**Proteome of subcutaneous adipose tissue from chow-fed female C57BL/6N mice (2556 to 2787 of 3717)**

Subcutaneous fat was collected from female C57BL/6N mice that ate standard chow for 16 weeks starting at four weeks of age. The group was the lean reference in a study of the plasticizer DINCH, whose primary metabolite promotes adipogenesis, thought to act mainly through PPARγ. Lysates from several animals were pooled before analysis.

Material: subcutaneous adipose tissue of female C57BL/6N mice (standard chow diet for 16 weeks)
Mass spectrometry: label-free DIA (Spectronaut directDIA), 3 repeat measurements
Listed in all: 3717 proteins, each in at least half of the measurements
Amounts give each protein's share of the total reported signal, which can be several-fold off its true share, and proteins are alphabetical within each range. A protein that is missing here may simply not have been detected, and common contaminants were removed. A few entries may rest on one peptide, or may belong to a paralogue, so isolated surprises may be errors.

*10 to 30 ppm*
Aamdc
Abhd11
Abhd16a
Abi3
Acacb
Actn3
Afg3l2
Akap10
Alpl
Ano6
Antxr2
Ap1m1
Ap3b1
Arih1
Arl2
Atg5
Atg7
Atp5po
Atxn10
Atxn2l
Bag1
Baiap2
Bax
Bcl10
Bloc1s1
Bloc1s5
Bola2
Brcc3
Brd3
Cad
Calm1
Casp1
Cbr4
Cc2d1a
Cd93
Cdc42ep1
Cdipt
Ces3a
Cetn1
Chi3l1
Ciao1
Ckmt1
Cmc4
Cnrip1
Coa6
Copz2
Crocc
Crym
Cryzl2
Csrp2
Cth
Ctnna1
Dab2ip
Dcaf7
Derl1
Dhps
Dhx29
Diaph2
Dkc1
Dnajb6
Dpm1
Dynlt3
Edc4
Efemp2
Efl1
Eipr1
Endod1
Enpp3
Epb41l1
Fhit
Fhl3
Fis1
Fuca1
Ganc
Gbp2
Gbp6
Gmppb
Gpatch11
Gps1
Gstm5
Hdac6
Hmox2
Hnrnpul1
Hp1bp3
Hspa14
Hykk
Idi1
Igfbp4
Ilkap
Inpp5d
Itga5
Kars1
Klkb1
Kpna4
Kpna6
Kyat3
Lamtor2
Lipa
Lrch3
Lrrc57
Lrrc59
Lrrfip1
Lyn
Lyve1
Lztfl1
Mindy2
Mocs1
Mpc2
Mrpl39
Msrb2
Mta2
Mtrex
Mtx2
Myd88
Myh7
Myof
Naa10
Nat2
Nck2
Ncln
Ndufb4
Ndufb5
Nek7
Nek9
Nexn
Nme1
Nrip2
Nsdhl
Nsun2
Nucb1
Nudt19
Nup88
Opa1
Os9
Oxsr1
P01725, Ig lambda-1 chain V region S178
P01804, Ig heavy chain V-III region HPC76
P10404, MLV-related proviral Env polyprotein
Pam
Parp10
Parp3
Parp9
Pdcd6
Pde3b
Pdk1
Pfdn1
Pfkm
Phactr4
Phf5a
Phyh
Pigr
Pir
Plin2
Polr2c
Ppil1
Ppm1f
Prom2
Prpf8
Prrc1
Prune2
Psmb3
Psmd7
Ptcd3
Ptgr3
Ptprg
Pxdn
Pycard
Rab3gap2
Ranbp3
Rap1b
Rbbp7
Rbck1
Reep6
Rfk
Rgs10
Rpl28
Rragc
Sccpdh
Scrn1
Sdf2
Setd7
Sf3a1
Sf3b6
Sirt2
Slain2
Slc25a35
Smad2
Smtn
Snapin
Snrpe
Snx9
Son
Ssc5d
Strn4
Stx5
Stx6
Stxbp1
Stxbp3
Sumf1
Surf6
Syf2
Syngr2
Tacc1
Tacc2
Tbc1d13
Tbc1d15
Timm44
Timm9
Tmed5
Tmod2
Tnip1
Tpm4
Tpp2
Trim72
Ttc7b
Tubb2b
Ube2h
Ubl4a
Ubqln2
Ugt1a6
Unc119b
Uroc1
Usp15
Usp4
Vma22
Vps16
Wbp11
Wdfy1
Wdr44
Xpnpep2
Ykt6
Zcchc8